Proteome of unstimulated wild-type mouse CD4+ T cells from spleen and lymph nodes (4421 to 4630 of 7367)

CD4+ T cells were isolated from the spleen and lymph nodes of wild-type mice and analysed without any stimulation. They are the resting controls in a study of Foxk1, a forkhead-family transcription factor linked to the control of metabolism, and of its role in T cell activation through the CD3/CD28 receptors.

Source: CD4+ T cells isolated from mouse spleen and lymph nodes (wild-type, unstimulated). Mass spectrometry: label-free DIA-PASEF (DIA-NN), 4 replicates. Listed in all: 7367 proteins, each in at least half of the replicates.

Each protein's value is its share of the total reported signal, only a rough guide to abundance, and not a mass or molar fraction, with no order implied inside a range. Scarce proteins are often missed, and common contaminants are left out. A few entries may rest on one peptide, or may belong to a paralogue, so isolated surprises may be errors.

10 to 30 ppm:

| gene | protein name |
| --- | --- |
| 2610301B20Rik | RIKEN cDNA 2610301B20 gene |
| 4930522L14Rik | RIKEN cDNA 4930522L14 gene |
| 9930111J21Rik2 | RIKEN cDNA 9930111J21 gene 2 |
| Abcb8 | Mitochondrial potassium channel ATP-binding subunit |
| Accs | 1-aminocyclopropane-1-carboxylate synthase-like protein 1 |
| Alad | Delta-aminolevulinic acid dehydratase |
| Alkbh3 | Alpha-ketoglutarate-dependent dioxygenase alkB homolog 3 |
| Amacr | Alpha-methylacyl-CoA racemase |
| Anapc2 | Anaphase-promoting complex subunit 2 |
| Anapc4 | Anaphase-promoting complex subunit 4 |
| Ap3s2 | AP-3 complex subunit sigma-2 |
| Aplf | Aprataxin and PNK-like factor |
| Arfgef2 | Brefeldin A-inhibited guanine nucleotide-exchange protein 2 |
| Arfrp1 | ADP-ribosylation factor-related protein 1 |
| Arhgap18 | Rho GTPase-activating protein 18 |
| Atp6ap2 | Renin receptor |
| Atpaf1 | ATP synthase mitochondrial F1 complex assembly factor 1 |
| Bcor | BCL-6 corepressor |
| Becn1 | Beclin-1 |
| Bid | BH3-interacting domain death agonist |
| Blm | RecQ-like DNA helicase BLM |
| Bpgm | Bisphosphoglycerate mutase |
| Brd8 | Bromodomain-containing protein 8 |
| Cand2 | Cullin-associated NEDD8-dissociated protein 2 |
| Capn3 | Calpain-3 |
| Cdca7 | Cell division cycle-associated protein 7 |
| Cdk7 | Cyclin-dependent kinase 7 |
| Chchd2 | Coiled-coil-helix-coiled-coil-helix domain-containing protein 2 |
| Cisd2 | CDGSH iron-sulfur domain-containing protein 2 |
| Clpb | Mitochondrial disaggregase |
| Cnot7 | CCR4-NOT transcription complex subunit 7 |
| Coa7 | Cytochrome c oxidase assembly factor 7 |
| Cog5 | Conserved oligomeric Golgi complex subunit 5 |
| Commd1 | COMM domain-containing protein 1 |
| Coq6 | Ubiquinone biosynthesis monooxygenase COQ6, mitochondrial |
| Crat | Carnitine O-acetyltransferase |
| Cryz | Quinone oxidoreductase |
| Cutc | Copper homeostasis protein cutC homolog |
| Dars2 | Aspartate--tRNA ligase, mitochondrial |
| Dctn6 | Dynactin subunit 6 |
| Dennd1a | DENN domain-containing protein 1A |
| Dnajb2 | DnaJ homolog subfamily B member 2 |
| Dnttip1 | Deoxynucleotidyltransferase terminal-interacting protein 1 |
| Ears2 | Nondiscriminating glutamyl-tRNA synthetase EARS2, mitochondrial |
| Eif3m | Eukaryotic translation initiation factor 3 subunit M |
| Elp4 | Elongator complex protein 4 |
| Emc10 | ER membrane protein complex subunit 10 |
| Emsy | BRCA2-interacting transcriptional repressor EMSY |
| Epn1 | Epsin-1 |
| Eral1 | GTPase Era, mitochondrial |
| Fbxo38 | F-box only protein 38 |
| Fiz1 | Flt3-interacting zinc finger protein 1 |
| Gabpb2 | GA-binding protein subunit beta-2 |
| Gata3 | Trans-acting T-cell-specific transcription factor GATA-3 |
| Gm5414 | Predicted pseudogene 5478 |
| Gstt2 | Glutathione S-transferase theta-2 |
| Gstz1 | Maleylacetoacetate isomerase |
| Hcfc2 | Host cell factor 2 |
| Hdac3 | Histone deacetylase 3 |
| Heatr3 | HEAT repeat-containing protein 3 |
| Hexim2 | Protein HEXIM2 |
| Hmgn5 | High mobility group nucleosome-binding domain-containing protein 5 |
| Hsf1 | Heat shock factor protein 1 |
| Htt | Huntingtin |
| Iglc1 | Immunoglobulin lambda constant 1 |
| Ikbkg | NF-kappa-B essential modulator |
| Il2ra | Interleukin-2 receptor subunit alpha |
| Il2rg | Cytokine receptor common subunit gamma |
| Inpp5f | Phosphatidylinositide phosphatase SAC2 |
| Irf2 | Interferon regulatory factor 2 |
| Irf4 | Interferon regulatory factor 4 |
| Itch | E3 ubiquitin-protein ligase Itchy |
| Itprip | Inositol 1,4,5-trisphosphate receptor-interacting protein |
| Kdm1b | Lysine-specific histone demethylase 1B |
| Kdm5a | Lysine-specific demethylase 5A |
| Kif13a | Kinesin-like protein KIF13A |
| Lrrc57 | Leucine-rich repeat-containing protein 57 |
| Lrrfip2 | Leucine-rich repeat flightless-interacting protein 2 |
| Ltv1 | Protein LTV1 homolog |
| Lyz2 | Lysozyme C-2 |
| Magi2 | Membrane-associated guanylate kinase, WW and PDZ domain-containing protein 2 |
| Mapkap1 | Target of rapamycin complex 2 subunit MAPKAP1 |
| Mbtd1 | MBT domain-containing protein 1 |
| Med6 | Mediator of RNA polymerase II transcription subunit 6 |
| Mgst1 | Microsomal glutathione S-transferase 1 |
| Mindy2 | Ubiquitin carboxyl-terminal hydrolase MINDY-2 |
| Mix23 | Protein MIX23 |
| Morf4l2 | Mortality factor 4-like protein 2 |
| Mpi | Mannose-6-phosphate isomerase |
| Mrpl18 | Large ribosomal subunit protein uL18m |
| Mrpl32 | Large ribosomal subunit protein bL32m |
| Mrpl33 | Large ribosomal subunit protein bL33m |
| Mrpl34 | Large ribosomal subunit protein bL34m |
| Mrpl35 | Large ribosomal subunit protein bL35m |
| Mrrf | Ribosome-recycling factor, mitochondrial |
| Msrb2 | Methionine-R-sulfoxide reductase B2, mitochondrial |
| mt-Nd3 | NADH-ubiquinone oxidoreductase chain 3 |
| Mtmr6 | Phosphatidylinositol-3,5-bisphosphate 3-phosphatase MTMR6 |
| Mto1 | 5-taurinomethyluridine-[tRNA] synthase subunit MTO1, mitochondrial |
| Mtor | Serine/threonine-protein kinase mTOR |
| Myo1e | Unconventional myosin-Ie |
| N4bp2 | NEDD4-binding protein 2 |
| Nagpa | N-acetylglucosamine-1-phosphodiester alpha-N-acetylglucosaminidase |
| Nat2 | Arylamine N-acetyltransferase 2 |
| Ndufaf5 | Arginine-hydroxylase NDUFAF5, mitochondrial |
| Nedd4 | E3 ubiquitin-protein ligase NEDD4 |
| Nelfcd | Negative elongation factor D |
| Nfkbia | NF-kappa-B inhibitor alpha |
| Nkrf | NF-kappa-B-repressing factor |
| Nme7 | Nucleoside diphosphate kinase homolog 7 |
| Npc1 | NPC intracellular cholesterol transporter 1 |
| Nsrp1 | Nuclear speckle splicing regulatory protein 1 |
| Nt5dc3 | 5'-nucleotidase domain-containing protein 3 |
| Nufip1 | FMR1-interacting protein NUFIP1 |
| Or5p60 | Olfactory receptor 5P60 |
| Osbpl11 | Oxysterol-binding protein-related protein 11 |
| P2rx7 | P2X purinoceptor 7 |
| Paxip1 | PAX-interacting protein 1 |
| Pbxip1 | Pre-B-cell leukemia transcription factor-interacting protein 1 |
| Pc | Pyruvate carboxylase, mitochondrial |
| Pdcd2 | Programmed cell death protein 2 |
| Pfkfb4 | 6-phosphofructo-2-kinase/fructose-2,6-bisphosphatase 4 |
| Pgap1 | GPI inositol-deacylase |
| Plscr1 | Phospholipid scramblase 1 |
| Pola1 | DNA polymerase alpha catalytic subunit |
| Pou2f2 | POU domain, class 2, transcription factor 2 |
| Ppp1r2 | Protein phosphatase inhibitor 2 |
| Ppp4r1 | Serine/threonine-protein phosphatase 4 regulatory subunit 1 |
| Prim1 | DNA primase small subunit |
| Prpf18 | Pre-mRNA-splicing factor 18 |
| Prr12 | Proline-rich protein 12 |
| Prxl2a | Peroxiredoxin-like 2A |
| Pten | Phosphatidylinositol 3,4,5-trisphosphate 3-phosphatase and dual-specificity protein phosphatase PTEN |
| Pttg1ip | Pituitary tumor-transforming gene 1 protein-interacting protein |
| Rab22a | Ras-related protein Rab-22A |
| Rab37 | Ras-related protein Rab-37 |
| Rabggtb | Geranylgeranyl transferase type-2 subunit beta |
| Rad1 | Cell cycle checkpoint protein RAD1 |
| Raf1 | RAF proto-oncogene serine/threonine-protein kinase |
| Rbis | Ribosomal biogenesis factor |
| Rbm19 | Probable RNA-binding protein 19 |
| Rbm33 | RNA-binding protein 33 |
| Relb | Transcription factor RelB |
| Rhot2 | Mitochondrial Rho GTPase 2 |
| Riok3 | Serine/threonine-protein kinase RIO3 |
| Rnf181 | E3 ubiquitin-protein ligase RNF181 |
| Rnf214 | RING finger protein 214 |
| rp9 | Retinitis pigmentosa 9 protein homolog |
| Rpap1 | RNA polymerase II-associated protein 1 |
| Rpap2 | Putative RNA polymerase II subunit B1 CTD phosphatase Rpap2 |
| Rpl7l1 | Large ribosomal subunit protein uL30-like 1 |
| Rpp40 | Ribonuclease P protein subunit p40 |
| Rptor | Regulatory-associated protein of mTOR |
| Rrm2b | Ribonucleoside-diphosphate reductase subunit M2 B |
| Rwdd1 | RWD domain-containing protein 1 |
| Sap30 | Histone deacetylase complex subunit SAP30 |
| Scai | Protein SCAI |
| Sh2d3c | SH2 domain-containing protein 3C |
| Siae | Sialate O-acetylesterase |
| Sik3 | Serine/threonine-protein kinase SIK3 |
| Slc12a6 | Solute carrier family 12 member 6 |
| Slc35b2 | Adenosine 3'-phospho 5'-phosphosulfate transporter 1 |
| Smdt1 | Essential MCU regulator, mitochondrial |
| Smg1 | Serine/threonine-protein kinase SMG1 |
| Snupn | Snurportin-1 |
| Snx20 | Sorting nexin-20 |
| Sorl1 | Sortilin-related receptor |
| St3gal1 | CMP-N-acetylneuraminate-beta-galactosamide-alpha-2,3-sialyltransferase 1 |
| Tango2 | Transport and Golgi organization 2 homolog |
| Tbc1d5 | TBC1 domain family member 5 |
| Tbc1d9b | TBC1 domain family member 9B |
| Tdg | G/T mismatch-specific thymine DNA glycosylase |
| Tdp1 | Tyrosyl-DNA phosphodiesterase 1 |
| Tent4b | Terminal nucleotidyltransferase 4B |
| Timm21 | Mitochondrial import inner membrane translocase subunit Tim21 |
| Tma16 | Translation machinery-associated protein 16 |
| Tmf1 | TATA element modulatory factor |
| Togaram1 | TOG array regulator of axonemal microtubules protein 1 |
| Tor3a | Torsin-3A |
| Trappc1 | Trafficking protein particle complex subunit 1 |
| Trappc12 | Trafficking protein particle complex subunit 12 |
| Trim24 | Transcription intermediary factor 1-alpha |
| Trim30a | Tripartite motif-containing protein 30A |
| Trip13 | Pachytene checkpoint protein 2 homolog |
| Trmt10a | tRNA methyltransferase 10 homolog A |
| Trnau1ap | tRNA selenocysteine 1-associated protein 1 |
| Tspan14 | Tetraspanin-14 |
| Ttc27 | Tetratricopeptide repeat protein 27 |
| Ttpal | Alpha-tocopherol transfer protein-like |
| Tubb6 | Tubulin beta-6 chain |
| Ube2e1 | Ubiquitin-conjugating enzyme E2 E1 |
| Ubr2 | E3 ubiquitin-protein ligase UBR2 |
| Ubxn2b | UBX domain-containing protein 2B |
| Vps11 | Vacuolar protein sorting-associated protein 11 homolog |
| Vps18 | Vacuolar protein sorting-associated protein 18 homolog |
| Wwp2 | NEDD4-like E3 ubiquitin-protein ligase WWP2 |
| Xpot | Exportin-T |
| Ythdf1 | YTH domain-containing family protein 1 |
| Zbtb1 | Zinc finger and BTB domain-containing protein 1 |
| Zcrb1 | Zinc finger CCHC-type and RNA-binding motif-containing protein 1 |
| Zdhhc5 | Palmitoyltransferase ZDHHC5 |
| Zfp36l2 | mRNA decay activator protein ZFP36L2 |
| Zfp59 | Zinc finger protein 59 |
| Zfp62 | Zinc finger protein 62 |
| Zfp825 | Zinc finger protein 825 |
| Znf106 | Zinc finger protein 106 |
| Znf319 | Zinc finger protein 319 |
| Znf32 | Zinc finger protein 32 |
| Znf583 | Zinc finger protein 583 |
| Znf771 | Zinc finger protein 771 |